**Rbfa (Ribosome binding factor A), Rattus norvegicus**

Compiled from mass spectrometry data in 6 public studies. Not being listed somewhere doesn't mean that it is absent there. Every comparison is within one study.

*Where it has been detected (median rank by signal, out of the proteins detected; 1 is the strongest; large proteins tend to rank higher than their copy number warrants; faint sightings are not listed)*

atrial cardiomyocytes	#2600 of 4400 (1 study)
bone marrow mesenchymal stromal cells	#3700 of 7300 (1 study)
R28 cells	#2900 of 4200 (1 study)
heart	#3500 of 5700 (2 studies, 2700 to 4300)
INS-1E cells	#6200 of 10000 (1 study)

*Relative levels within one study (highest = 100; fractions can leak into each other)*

fractions of INS-1E cells: membranes 100, nucleus 61, whole 32

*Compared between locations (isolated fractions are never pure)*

membrane fraction vs total lysate [Rattus norvegicus INS-1E cells]: 2.5-fold higher (n=3)
nucleus vs total lysate [Rattus norvegicus INS-1E cells]: 1.8-fold higher (n=3)